Title: TGGT1_290600 (succinyl-CoA-synthetase alpha SCSA) in Toxoplasma gondii

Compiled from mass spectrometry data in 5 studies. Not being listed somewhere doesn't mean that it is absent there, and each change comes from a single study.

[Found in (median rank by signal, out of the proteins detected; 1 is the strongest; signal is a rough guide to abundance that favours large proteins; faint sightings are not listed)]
* tachyzoites | #310 of 4400 (3 studies, 260 to 380)
* cultured cells | #440 of 2600 (1 study)

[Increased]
* Toxoplasma gondii infection vs uninfected, in cultured human cells: quantified only in infected (n=6)